**Rattus norvegicus Breakpoint cluster region protein (Bcr)**

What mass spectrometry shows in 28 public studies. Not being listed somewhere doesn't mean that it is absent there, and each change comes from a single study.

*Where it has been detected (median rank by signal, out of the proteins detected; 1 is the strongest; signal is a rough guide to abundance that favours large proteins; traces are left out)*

- INS-1E cells | rank 2300 of 10000 (1 study)
- lateral septum | rank 1400 of 3800 (1 study)
- INS-1 832/13 cells | rank 1400 of 3200 (1 study)
- submandibular gland | rank 1900 of 4700 (1 study)
- brain | rank 2300 of 6100 (2 studies, 1800 to 2800)
- cortical neurons | rank 2200 of 4700 (1 study)
- spinal cord | rank 2500 of 6200 (3 studies, 1200 to 2900)
- nucleus accumbens | rank 2600 of 5900 (2 studies, 1800 to 3400)
- medial amygdala | rank 2300 of 4500 (1 study)
- frontal cortex | rank 2600 of 5800 (2 studies, 2600 to 2700)
- neurointermediate lobe of pituitary | rank 3100 of 7400 (2 studies, 2900 to 3300)
- hippocampus | rank 3400 of 6800 (4 studies, 1500 to 3800)
- INS-1 cells | rank 2900 of 5000 (1 study)
- cerebellar white matter | rank 2900 of 4900 (1 study)
- cerebellum molecular layer | rank 3100 of 5100 (1 study)
- trigeminal ganglion | rank 3100 of 4800 (1 study)
- kidney | rank 3900 of 7600 (2 studies, 3400 to 4400)
- heart primordium | rank 4300 of 7200 (1 study)
- kidney tubules | rank 4100 of 5900 (1 study)
- primitive heart tube | rank 4900 of 7100 (1 study)

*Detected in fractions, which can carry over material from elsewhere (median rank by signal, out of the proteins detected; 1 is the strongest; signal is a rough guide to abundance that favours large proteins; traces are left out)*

- INS-1E cells, cytoplasm | rank 1200 of 6800 (1 study)

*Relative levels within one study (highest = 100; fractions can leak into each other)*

- fractions of INS-1E cells: cytoplasm 100, whole 38, nucleus 26, membranes 10

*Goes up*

- Tbx18 transduction vs GFP transduction, in neonatal rat ventricular myocytes in culture: 1.3x (n=5)

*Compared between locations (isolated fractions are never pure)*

- cytoplasm vs total lysate, in Rattus norvegicus INS-1E cells: 2x higher (n=3)
- membrane fraction vs total lysate, in Rattus norvegicus INS-1E cells: 4.5x lower (n=3)